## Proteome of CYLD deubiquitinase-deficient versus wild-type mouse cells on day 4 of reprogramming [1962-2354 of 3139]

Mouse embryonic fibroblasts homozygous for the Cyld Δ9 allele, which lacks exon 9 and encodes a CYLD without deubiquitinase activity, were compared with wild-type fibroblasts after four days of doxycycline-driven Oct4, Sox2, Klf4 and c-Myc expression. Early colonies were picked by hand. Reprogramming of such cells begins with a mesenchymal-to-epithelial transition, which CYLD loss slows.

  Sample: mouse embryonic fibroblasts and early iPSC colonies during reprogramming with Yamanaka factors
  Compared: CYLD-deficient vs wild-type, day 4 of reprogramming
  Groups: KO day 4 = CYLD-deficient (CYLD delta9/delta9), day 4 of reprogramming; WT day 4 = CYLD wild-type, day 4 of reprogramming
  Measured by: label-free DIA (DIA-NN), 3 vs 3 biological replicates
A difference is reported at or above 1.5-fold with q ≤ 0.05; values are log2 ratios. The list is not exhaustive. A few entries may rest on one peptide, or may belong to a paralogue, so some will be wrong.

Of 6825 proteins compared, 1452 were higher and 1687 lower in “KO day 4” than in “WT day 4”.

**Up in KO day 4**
Copper-transporting ATPase 1 (Atp7a): +0.7; Transmembrane protein 230 (Tmem230): +0.7; Ribosome biogenesis protein BOP1 (Bop1): +0.7; Signal peptide peptidase-like 2A (Sppl2a): +0.7; RNA-binding protein 15 (Rbm15): +0.7; NADH dehydrogenase [ubiquinone] iron-sulfur protein 2, mitochondrial (Ndufs2): +0.7; Serine/threonine-protein kinase 35 (Stk35): +0.7; Nucleolar protein 14 (Nop14): +0.7; Zinc finger protein 654 (Znf654): +0.7; Hydroxyacyl-coenzyme A dehydrogenase, mitochondrial (Hadh): +0.7; Folylpolyglutamate synthase, mitochondrial (Fpgs): +0.7; ATP synthase F(1) complex subunit alpha, mitochondrial (Atp5f1a): +0.7; Putative ribosome-binding factor A, mitochondrial (Rbfa): +0.7; Transmembrane protein 126A (Tmem126a): +0.7; LRP chaperone MESD (Mesd): +0.7; FAST kinase domain-containing protein 2, mitochondrial (Fastkd2): +0.7; Deoxynucleotidyltransferase terminal-interacting protein 2 (Dnttip2): +0.7; Aspartate aminotransferase, mitochondrial (Got2): +0.7; Alanine--tRNA ligase, mitochondrial (Aars2): +0.7; Zinc finger protein 148 (Znf148): +0.7.
Nucleoporin Nup43 (Nup43): +0.7; Phosphatidate cytidylyltransferase, mitochondrial (Tamm41): +0.7; Succinate--CoA ligase [ADP-forming] subunit beta, mitochondrial (Sucla2): +0.7; MAPK regulated corepressor interacting protein 2 (Mcrip2): +0.7; Bromodomain-containing protein 8 (Brd8): +0.7; Cytochrome c oxidase subunit 6B1 (Cox6b1): +0.7; Ras-related protein R-Ras (Rras): +0.7; Core histone macro-H2A.2 (Macroh2a2/Macroh2a1): +0.7; Tetraspanin-9 (Tspan9): +0.7; Retinoic acid-induced protein 1 (Rai1): +0.7; Nuclear pore complex protein Nup88 (Nup88): +0.7; Tetraspanin-6 (Tspan6): +0.7; RNA-binding protein with multiple splicing (Rbpms): +0.7; SWI/SNF-related matrix-associated actin-dependent regulator of chromatin subfamily E member 1 (Smarce1): +0.7; Coiled-coil-helix-coiled-coil-helix domain-containing protein 7 (Chchd7): +0.7; Stomatin-like protein 2, mitochondrial (Stoml2): +0.7; Very-long-chain 3-oxoacyl-CoA reductase (Hsd17b12): +0.7; Lon protease homolog, mitochondrial (Lonp1): +0.7; Mitochondrial import inner membrane translocase subunit Tim17-A (Timm17a): +0.7; Spermatid perinuclear RNA-binding protein (Strbp): +0.7.
Nicastrin (Ncstn): +0.7; COX assembly mitochondrial protein 2 homolog (Cmc2): +0.7; 3-hydroxyisobutyryl-CoA hydrolase, mitochondrial (Hibch): +0.7; Ribosome-recycling factor, mitochondrial (Mrrf): +0.7; Lamin-B2 (Lmnb2): +0.7; Peptidyl-tRNA hydrolase 2, mitochondrial (Ptrh2): +0.7; Dolichyl-diphosphooligosaccharide--protein glycosyltransferase subunit DAD1 (Dad1): +0.7; Inositol 1,4,5-trisphosphate-gated calcium channel ITPR1 (Itpr1/Itpr3/Itpr2): +0.7; Processing of 1, ribonuclease P/MRP family, (S. cerevisiae) (Pop1): +0.7; Small ribosomal subunit protein bS6m (Mrps6): +0.7; Lysosomal thioesterase PPT2 (Ppt2): +0.7; Zinc finger protein 516 (Znf516): +0.7; Translocon-associated protein subunit beta (Ssr2): +0.7; RNA polymerase I-specific transcription initiation factor RRN3 (Rrn3): +0.7; ATPase family AAA domain-containing protein 3A (Atad3a): +0.7; Sphingosine-1-phosphate lyase 1 (Sgpl1): +0.7; Large ribosomal subunit protein mL41 (Mrpl41): +0.7; Cohesin subunit SA-1 (Stag1): +0.7; Transmembrane protein 101 (Tmem101): +0.7; [F-actin]-monooxygenase MICAL2 (Mical2): +0.7.
Small ribosomal subunit protein uS7m (Mrps7): +0.7; Mitochondrial import inner membrane translocase subunit Tim23 (Timm23): +0.7; MICOS complex subunit Mic19 (Chchd3): +0.7; GPI-anchor transamidase (Pigk): +0.7; Uncharacterized protein FAM241A (Fam241a): +0.7; Small ribosomal subunit protein uS5m (Mrps5): +0.7; Nucleolar protein 8 (Nol8): +0.7; Nuclear factor 1 A-type (Nfia): +0.7; Alpha-1,2-mannosyltransferase ALG9 (Alg9): +0.7; Adenosine 3'-phospho 5'-phosphosulfate transporter 1 (Slc35b2): +0.7; Erlin-2 (Erlin2): +0.7; Alpha-ketoglutarate dehydrogenase component 4 (Kgd4): +0.7; Tryptophan--tRNA ligase, mitochondrial (Wars2): +0.7; Platelet endothelial aggregation receptor 1 (Pear1): +0.7; Ribosomal RNA small subunit methyltransferase NEP1 (Emg1): +0.7; Histidine--tRNA ligase, mitochondrial (Hars2): +0.7; Small ribosomal subunit protein mS22 (Mrps22): +0.7; Malate dehydrogenase, mitochondrial (Mdh2): +0.7; Pyruvate dehydrogenase phosphatase regulatory subunit, mitochondrial (Pdpr): +0.7; Male-specific lethal 1 homolog (Msl1): +0.7.
Dihydrolipoyl dehydrogenase, mitochondrial (Dld): +0.7; Leukocyte receptor cluster member 8 homolog (Leng8): +0.7; Protein SON (Son): +0.7; Small ribosomal subunit protein mS39 (Ptcd3): +0.7; Large ribosomal subunit protein uL2m (Mrpl2): +0.7; Mitochondrial carrier homolog 1 (Mtch1): +0.7; Apoptosis-stimulating of p53 protein 2 (Tp53bp2): +0.7; Kinesin-like protein KIF2C (Kif2c): +0.7; Serine palmitoyltransferase 2 (Sptlc2): +0.7; Protein SDA1 homolog (Sdad1): +0.7; RNA binding motif protein, X-linked-like-1 (Rbmxl1): +0.7; U4/U6.U5 tri-snRNP-associated protein 1 (Sart1): +0.7; Kelch-like protein 7 (Klhl7): +0.7; RNA-binding protein PNO1 (Pno1): +0.7; Aurora kinase A (Aurka): +0.7; NADH dehydrogenase [ubiquinone] 1 beta subcomplex subunit 11, mitochondrial (Ndufb11): +0.7; Sodium-coupled neutral amino acid transporter 4 (Slc38a4): +0.7; Acyl-coenzyme A thioesterase 9, mitochondrial (Acot9): +0.7; NADH dehydrogenase [ubiquinone] flavoprotein 1, mitochondrial (Ndufv1): +0.7; Heparan sulfate 2-O-sulfotransferase 1 (Hs2st1): +0.7.
SR-related and CTD-associated factor 4 (Scaf4): +0.7; Transcriptional activator GLI3 (Gli3): +0.7; Ras-related protein Rap-2b (Rap2b): +0.7; Small ribosomal subunit protein bS16m (Mrps16): +0.7; Tripartite motif-containing protein 59 (Trim59): +0.7; Reticulon-3 (Rtn3): +0.7; Cysteine desulfurase (Nfs1): +0.7; Lysine-specific demethylase PHF2 (Phf2): +0.7; PIN2/TERF1-interacting telomerase inhibitor 1 (Pinx1): +0.7; Vesicle-trafficking protein SEC22a (Sec22a): +0.7; Very long chain fatty acid elongase 5 (Elovl5): +0.7; Procollagen galactosyltransferase 1 (Colgalt1): +0.7; Large ribosomal subunit protein uL30m (Mrpl30): +0.7; Mitochondrial pyruvate carrier 1 (Mpc1): +0.7; Cytoskeleton-associated protein 2 (Ckap2): +0.7; Carbohydrate sulfotransferase 12 (Chst12): +0.7; LYR motif-containing protein 4 (Lyrm4): +0.7; BMS1 homolog, ribosome assembly protein (Yeast) (Bms1): +0.7; Aldehyde dehydrogenase, mitochondrial (Aldh2): +0.7; Pre-mRNA-processing factor 19 (Prpf19): +0.7.
Calcium-transporting ATPase type 2C member 1 (Atp2c1): +0.7; Small ribosomal subunit protein mS31 (Mrps31): +0.7; Presequence protease, mitochondrial (Pitrm1): +0.7; Mitochondrial import inner membrane translocase subunit TIM50 (Timm50): +0.7; Carbohydrate sulfotransferase 14 (Chst14): +0.7; Protein O-glucosyltransferase 2 (Poglut2): +0.7; Heterogeneous nuclear ribonucleoprotein M (Hnrnpm): +0.7; Pseudouridylate synthase RPUSD4, mitochondrial (Rpusd4): +0.7; Transcription factor MafK (Mafk): +0.7; Nuclear receptor coactivator 5 (Ncoa5): +0.7; Synaptosomal-associated protein 23 (Snap23): +0.7; Proton-coupled zinc antiporter SLC30A1 (Slc30a1): +0.7; Large ribosomal subunit protein mL66 (Mrps18a): +0.7; PAX3- and PAX7-binding protein 1 (Paxbp1): +0.7; Mitochondrial-processing peptidase subunit beta (Pmpcb): +0.7; Germinal-center associated nuclear protein (Mcm3ap): +0.7; Enoyl-CoA delta isomerase 2 (Eci2): +0.7; Phosphatidylinositol-3-phosphatase SAC1 (Sacm1l): +0.7; Myelin expression factor 2 (Myef2): +0.7; Ephrin type-B receptor 3 (Ephb3/Ephb4/Ephb2/…): +0.7.
General transcription factor IIH subunit 3 (Gtf2h3): +0.7; Serine/threonine-protein kinase PLK1 (Plk1): +0.7; NHL repeat-containing protein 3 (Nhlrc3): +0.7; B-cell receptor-associated protein 31 (Bcap31): +0.7; Mitochondrial import receptor subunit TOM70 (Tomm70): +0.7; Ubiquitin-conjugating enzyme E2 J1 (Ube2j1): +0.7; Translation initiation factor IF-2, mitochondrial (Mtif2): +0.7; Calcium homeostasis endoplasmic reticulum protein (Cherp): +0.7; ADP/ATP translocase 2 (Slc25a5): +0.7; RNA 2'-O-methyltransferase FBLL1 (Fbll1): +0.7; Microfibrillar-associated protein 1A (Mfap1a/Mfap1b): +0.7; Endothelin-converting enzyme 1 (Ece1): +0.7; Interleukin enhancer-binding factor 3 (Ilf3): +0.7; MICOS complex subunit Mic27 (Apool): +0.7; DNA (cytosine-5)-methyltransferase 3A (Dnmt3a): +0.7; DNA topoisomerase 1 (Top1): +0.7; FAD-linked sulfhydryl oxidase ALR (Gfer): +0.7; Anoctamin-10 (Ano10): +0.7; Non-histone chromosomal protein HMG-14 (Hmgn1): +0.7; Methyl-CpG-binding domain protein 3 (Mbd3/Mbd2): +0.7.
tRNA pseudouridine synthase-like 1 (Pusl1): +0.7; Protein FAM234A (Fam234a): +0.7; Cytokine-like nuclear factor N-PAC (Glyr1): +0.7; Transcriptional-regulating factor 1 (Trerf1): +0.7; Nuclear envelope pore membrane protein POM 121 (Pom121): +0.7; Charged multivesicular body protein 6 (Chmp6): +0.7; Zinc finger protein 41 (Zfp41): +0.7; Cytoskeleton-associated protein 4 (Ckap4): +0.7; Large ribosomal subunit protein mL45 (Mrpl45): +0.7; CDP-diacylglycerol--inositol 3-phosphatidyltransferase (Cdipt): +0.7; Malectin (Mlec): +0.7; Testis-expressed protein 10 (Tex10): +0.7; 1-phosphatidylinositol 4,5-bisphosphate phosphodiesterase beta-2 (Plcb2): +0.7; Dihydroxyacetone phosphate acyltransferase (Gnpat): +0.7; BCL-6 corepressor-like protein 1 (Bcorl1): +0.7; Transforming acidic coiled-coil-containing protein 1 (Tacc1): +0.7; Large ribosomal subunit protein bL27m (Mrpl27): +0.7; ATP synthase F(1) complex subunit epsilon, mitochondrial (Atp5f1e): +0.7; E3 ubiquitin-protein ligase RNF213 (Rnf213): +0.7; NADH dehydrogenase [ubiquinone] iron-sulfur protein 4, mitochondrial (Ndufs4): +0.7.
FAT atypical cadherin 1 (Fat1): +0.7; NAD(P) transhydrogenase, mitochondrial (Nnt): +0.7; WD repeat-containing protein 18 (Wdr18): +0.7; Beta-1,4 N-acetylgalactosaminyltransferase 1 (B4galnt1): +0.7; Large ribosomal subunit protein bL9m (Mrpl9): +0.7; AF4/FMR2 family member 4 (Aff4/Rbmx): +0.7; Sideroflexin-1 (Sfxn1): +0.7; U5 small nuclear ribonucleoprotein 40 kDa protein (Snrnp40): +0.7; Nuclear RNA export factor 1 (Nxf1): +0.7; CDP-diacylglycerol--glycerol-3-phosphate 3-phosphatidyltransferase, mitochondrial (Pgs1): +0.7; Cell division cycle-associated 7-like protein (Cdca7l/Cdca7): +0.7; Immunity-related GTPase family M protein 1 (Irgm1): +0.7; Mitochondrial-processing peptidase subunit alpha (Pmpca): +0.7; Mitochondrial Rho GTPase 1 (Rhot1): +0.7; 5'-nucleotidase domain-containing protein 3 (Nt5dc3): +0.7; Voltage-dependent calcium channel subunit alpha-2/delta-1 (Cacna2d1): +0.7; Chromosome alignment-maintaining phosphoprotein 1 (Champ1): +0.7.

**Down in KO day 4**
BRO1 domain-containing protein BROX (Brox): -0.9; Cysteine-rich PDZ-binding protein (Cript): -0.9; tRNA (guanine(26)-N(2))-dimethyltransferase (Trmt1): -0.9; Centrosomal protein 43 (Cep43): -0.9; Sec24-related gene family, member C (S. cerevisiae) (Sec24c): -0.9; Sec24-related gene family, member B (S. cerevisiae) (Sec24b): -0.9; EARP and GARP complex-interacting protein 1 (Eipr1): -0.9; Elongation factor 1-gamma (Eef1g): -0.9; Endophilin-B1 (Sh3glb1): -0.9; DIS3-like exonuclease 2 (Dis3l2): -0.9; Phosducin-like protein 3 (Pdcl3): -0.9; Fumarylacetoacetase (Fah): -0.9; Putative helicase MOV-10 (Mov10): -0.9; Gelsolin (Gsn): -0.9; RB1-inducible coiled-coil protein 1 (Rb1cc1): -0.9; X-ray repair cross-complementing protein 5 (Xrcc5): -0.9.
Phospholipid transfer protein C2CD2L (C2cd2l): -0.9; Tubulin--tyrosine ligase-like protein 12 (Ttll12): -0.9; Spermidine synthase (Srm): -0.9; Tyrosine-protein kinase ABL2 (Abl2): -0.9; Protein MEMO1 (Memo1): -0.9; Transforming acidic coiled-coil-containing protein 2 (Tacc2): -0.9; Carbonyl reductase [NADPH] 3 (Cbr3): -0.9; Leucine-rich repeat-containing protein 41 (Lrrc41): -0.9; WASH complex subunit 2 (Washc2): -0.9; Putative pre-mRNA-splicing factor ATP-dependent RNA helicase DHX32 (Dhx32): -0.9; Selenocysteine insertion sequence-binding protein 2 (Secisbp2): -0.9; EH domain-binding protein 1 (Ehbp1/Ehbp1l1): -0.9; COP9 signalosome complex subunit 2 (Cops2): -0.9; FAS-associated factor 1 (Faf1): -0.9; Triacylglycerol hydrolase DDHD2 (Ddhd2): -0.9; Adenylate kinase isoenzyme 1 (Ak1): -0.9.
N-alpha-acetyltransferase 15, NatA auxiliary subunit (Naa15): -0.9; Tyrosyl-DNA phosphodiesterase 1 (Tdp1): -0.9; G patch domain-containing protein 11 (Gpatch11): -0.9; WD repeat-containing protein 53 (Wdr53): -0.9; Cytosolic acyl coenzyme A thioester hydrolase (Acot7): -0.9; Heat shock protein HSP 90-beta (Hsp90ab1): -0.9; Elongation factor 1-alpha 2 (Eef1a2): -0.9; Filamin-binding LIM protein 1 (Fblim1): -0.9; Septin-11 (Septin11/Septin6): -0.9; Thyroid receptor-interacting protein 6 (Trip6): -0.9; Mitochondrial import receptor subunit TOM34 (Tomm34): -0.9; Dynamin-3 (Dnm3): -0.9; MAP7 domain-containing protein 1 (Map7d1): -0.9; Ubiquitin-conjugating enzyme E2 variant 1 (Ube2v1/Ube2v2): -0.9; Interferon regulatory factor 3 (Irf3): -0.9; Neurobeachin-like protein 2 (Nbeal2): -0.9.
Disks large homolog 3 (Dlg3): -0.9; Suppressor of fused homolog (Sufu): -0.9; Caspase-8 (Casp8): -0.9; CTTNBP2 N-terminal-like protein (Cttnbp2nl): -0.9; Caspase-3 (Casp3): -0.9; Rho guanine nucleotide exchange factor 1 (Arhgef1): -0.9; Microtubule-associated protein RP/EB family member 1 (Mapre1): -0.9; GPN-loop GTPase 1 (Gpn1): -0.9; Dual specificity mitogen-activated protein kinase kinase 1 (Map2k1/Map2k2): -0.9; Actin-related protein 2/3 complex subunit 2 (Arpc2): -0.9; Synaptic vesicle membrane protein VAT-1 homolog (Vat1): -0.9; Phosphorylated adapter RNA export protein (Phax): -0.9; UV excision repair protein RAD23 homolog A (Rad23a/Rad23b): -0.9; Zinc finger MIZ domain-containing protein 2 (Zmiz2): -0.9; Breakpoint cluster region protein (Bcr): -0.9; dCTP pyrophosphatase 1 (Dctpp1): -0.9.
High mobility group protein B2 (Hmgb2/Hmgb1): -0.9; Centrosome-associated protein CEP250 (Cep250): -0.9; EEF1A lysine methyltransferase 2 (Eef1akmt2): -0.9; E3 ubiquitin-protein ligase MIB2 (Mib2): -0.9; Protein-lysine N-trimethyltransferase SMYD5 (Smyd5): -0.9; Transmembrane channel-like protein 8 (Tmc8): -0.9; WASH complex subunit 1 (Washc1): -0.9; Eukaryotic translation initiation factor 4 gamma 1 (Eif4g1): -0.8; Eukaryotic translation initiation factor 4E (Eif4e): -0.8; Tubulin-specific chaperone E (Tbce): -0.8; BAG family molecular chaperone regulator 1 (Bag1): -0.8; Phosphatidylinositol 3,4,5-trisphosphate 5-phosphatase 2 (Inppl1): -0.8; Cytoplasmic polyadenylation element-binding protein 4 (Cpeb4): -0.8; N-lysine methyltransferase SETD6 (Setd6): -0.8; Nuclear factor of activated T-cells 5 (Nfat5): -0.8; Putative RNA-binding protein Luc7-like 2 (Luc7l2/Luc7l): -0.8.
ADP-ribose pyrophosphatase, mitochondrial (Nudt9): -0.8; Transcriptional regulator protein Pur-beta (Purb/Pura): -0.8; Dynamin-1 (Dnm1/Dnm2): -0.8; Inorganic pyrophosphatase (Ppa1): -0.8; GDP-mannose 4,6 dehydratase (Gmds): -0.8; Cysteine and glycine-rich protein 2 (Csrp2): -0.8; STAM-binding protein (Stambp): -0.8; mRNA decay activator protein ZFP36L2 (Zfp36l2): -0.8; tRNA (adenine(58)-N(1))-methyltransferase catalytic subunit TRMT61A (Trmt61a): -0.8; E3 ubiquitin ligase TRAF3IP2 (Traf3ip2): -0.8; Coiled-coil domain-containing protein 186 (Ccdc186): -0.8; HSPB1-associated protein 1 (Hspbap1): -0.8; Helicase-like transcription factor (Hltf): -0.8; Inositol polyphosphate 1-phosphatase (Inpp1): -0.8; Mitogen-activated protein kinase kinase kinase kinase 5 (Map4k5): -0.8; Endophilin-A2 (Sh3gl1): -0.8.
Ubiquitin carboxyl-terminal hydrolase 47 (Usp47): -0.8; Coiled-coil domain-containing protein 92 (Ccdc92): -0.8; Protein arginine N-methyltransferase 5 (Prmt5): -0.8; NCK-interacting protein with SH3 domain (Nckipsd): -0.8; Carbonic anhydrase 13 (Ca13): -0.8; Phosphatidylinositol 3,4,5-trisphosphate-dependent Rac exchanger 1 protein (Prex1): -0.8; Gamma-aminobutyric acid receptor-associated protein (Gabarap): -0.8; Tetratricopeptide repeat protein 21B (Ttc21b): -0.8; Zinc finger transcription factor Trps1 (Trps1): -0.8; Probable RNA polymerase II nuclear localization protein SLC7A6OS (Slc7a6os): -0.8; AP-1 complex subunit mu-1 (Ap1m1): -0.8; Elongation factor-like GTPase 1 (Efl1): -0.8; Proteasome assembly chaperone 3 (Psmg3): -0.8; Kinesin-like protein KIF13A (Kif13a): -0.8; Proteasome subunit beta type-2 (Psmb2): -0.8; YTH domain-containing family protein 3 (Ythdf3/Ythdf2): -0.8.
Actin-related protein 3 (Actr3): -0.8; Sorting nexin-18 (Snx18): -0.8; Palmitoyltransferase ZDHHC23 (Zdhhc23): -0.8; Vacuolar protein sorting-associated protein 26A (Vps26a): -0.8; Nuclear protein localization protein 4 homolog (Nploc4): -0.8; Serine/threonine-protein phosphatase 2A catalytic subunit beta isoform (Ppp2cb/Ppp2ca): -0.8; Four and a half LIM domains protein 1 (Fhl1): -0.8; Cullin-1 (Cul1): -0.8; Girdin (Ccdc88a): -0.8; Membrane-associated guanylate kinase, WW and PDZ domain-containing protein 1 (Magi1): -0.8; Serine/threonine-protein phosphatase 2B catalytic subunit beta isoform (Ppp3cb): -0.8; Actin-related protein 2/3 complex subunit 4 (Arpc4): -0.8; Disabled homolog 2 (Dab2): -0.8; Leucine-rich repeat protein SHOC-2 (Shoc2): -0.8; Cytochrome c oxidase assembly protein COX20, mitochondrial (Cox20): -0.8; Queuosine 5'-phosphate N-glycosylase/hydrolase (QNG1): -0.8.
UBX domain-containing protein 1 (Ubxn1): -0.8; Complement C3 (C3): -0.8; NudC domain-containing protein 1 (Nudcd1): -0.8; UDP-N-acetylhexosamine pyrophosphorylase (Uap1): -0.8; Protein phosphatase 1 regulatory subunit 21 (Ppp1r21): -0.8; Eukaryotic translation initiation factor 3 subunit G (Eif3g): -0.8; FYVE and coiled-coil domain-containing protein 1 (Fyco1): -0.8; Pleckstrin homology-like domain family B member 1 (Phldb1): -0.8; Exonuclease 1 (Exo1): -0.8; Dipeptidyl peptidase 8 (Dpp8): -0.8; TNF receptor-associated factor 2 (Traf2): -0.8; Regulator of nonsense transcripts 2 (Upf2): -0.8; Endoribonuclease Dicer (Dicer1): -0.8; Nuclear factor of activated T-cells, cytoplasmic 4 (Nfatc4): -0.8; Ubiquitin thioesterase otulin (Otulin): -0.8; DnaJ homolog subfamily C member 21 (Dnajc21): -0.8.
NAD-dependent protein deacetylase sirtuin-2 (Sirt2): -0.8; Phosphatidylinositol-3,5-bisphosphate 3-phosphatase MTMR3 (Mtmr3): -0.8; Ribosome quality control complex subunit NEMF (Nemf): -0.8; Immunoglobulin-binding protein 1 (Igbp1): -0.8; NEDD8-activating enzyme E1 catalytic subunit (Uba3): -0.8; S-methyl-5'-thioadenosine phosphorylase (Mtap): -0.8; Glutathione S-transferase Mu 1 (Gstm1/Gstm2/Gstm5): -0.8; Aftiphilin (Aftph): -0.8; Large ribosomal subunit protein eL29 (Rpl29): -0.8; Elongin-C (Eloc): -0.8; Eukaryotic translation initiation factor 3 subunit A (Eif3a): -0.8; Stress-induced-phosphoprotein 1 (Stip1): -0.8; Obg-like ATPase 1 (Ola1): -0.8; Ankyrin-2 (Ank2): -0.8; Actin-related protein 2/3 complex subunit 5 (Arpc5): -0.8; Eukaryotic translation initiation factor 5B (Eif5b): -0.8.
Brefeldin A-inhibited guanine nucleotide-exchange protein 1 (Arfgef1): -0.8; Exportin-7 (Xpo7): -0.8; Serine/threonine-protein kinase 38 (Stk38): -0.8; Coiled-coil and C2 domain-containing protein 1B (Cc2d1b): -0.8; Protein PRRC1 (Prrc1): -0.8; Sorting nexin-6 (Snx6): -0.8; Protein PRRC2C (Prrc2c): -0.8; HIG1 domain family member 1A, mitochondrial (Higd1a): -0.8; Coatomer subunit epsilon (Cope): -0.8; COMM domain-containing protein 2 (Commd2): -0.8; Toll-interacting protein (Tollip): -0.8; Decapping and exoribonuclease protein (Dxo): -0.8; Phosphatidylinositol-binding clathrin assembly protein (Picalm): -0.8; Small ribosomal subunit protein eS19 (Rps19): -0.8; Ribosyldihydronicotinamide dehydrogenase [quinone] (Nqo2): -0.8; tRNA-specific adenosine deaminase 1 (Adat1): -0.8.
TNF receptor-associated factor 6 (Traf6): -0.8; Oxysterol-binding protein-related protein 6 (Osbpl6/Osbpl3): -0.8; Charged multivesicular body protein 2b (Chmp2b): -0.8; Ubiquitin-conjugating enzyme E2 D1 (Ube2d1): -0.8; Exportin-1 (Xpo1): -0.8; Cytospin-A (Specc1l): -0.8; Serine/threonine-protein kinase OSR1 (Oxsr1): -0.8; CGG triplet repeat-binding protein 1 (Cggbp1): -0.8; ADP-sugar pyrophosphatase (Nudt5): -0.8; Cullin-5 (Cul5): -0.8; Huntingtin-interacting protein K (Hypk): -0.8; SH3 domain-binding protein 2 (Sh3bp2): -0.8; MICAL-like protein 2 (Micall2): -0.8; Striatin (Strn): -0.8; Protein PRRC2A (Prrc2a): -0.8; RUN and FYVE domain-containing protein 1 (Rufy1): -0.8.
CAP-Gly domain-containing linker protein 2 (Clip2): -0.8; Platelet-activating factor acetylhydrolase IB subunit alpha1 (Pafah1b3): -0.8; Cytoplasmic dynein 1 light intermediate chain 1 (Dync1li1): -0.8; Receptor-interacting serine/threonine-protein kinase 3 (Ripk3): -0.8.